== TG 25:0_18:1_18:1 ==

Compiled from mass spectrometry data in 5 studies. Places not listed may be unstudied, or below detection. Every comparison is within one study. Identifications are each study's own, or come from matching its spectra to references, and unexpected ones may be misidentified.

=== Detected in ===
skeletal muscle (Danio rerio) [1 study]
HCT116 spheroids (Homo sapiens) [1 study]
HT-29 spheroids (Homo sapiens) [1 study]
white adipose tissue (Homo sapiens) [1 study]
adrenal gland (Mus musculus) [1 study]
adipose tissue (Mus musculus) [1 study]
perigonadal white adipose tissue (Mus musculus) [1 study]